Med27 (Mediator of RNA polymerase II transcription subunit 27) in Rattus norvegicus

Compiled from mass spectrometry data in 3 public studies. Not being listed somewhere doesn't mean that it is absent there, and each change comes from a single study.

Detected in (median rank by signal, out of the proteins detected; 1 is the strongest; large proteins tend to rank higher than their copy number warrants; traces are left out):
• R28 cells  no. 2100 of 4200 (1 study)
• INS-1E cells  no. 6600 of 10000 (1 study)

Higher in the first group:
• colonic epithelial cells isolated from male Wistar Munich rats; bile acid diet (1% w/w, 10 days) vs control diet: 1.3-fold (n=5)

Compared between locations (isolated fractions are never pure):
• Rattus norvegicus INS-1E cells; membrane fraction vs total lysate: 1.7-fold higher (n=3)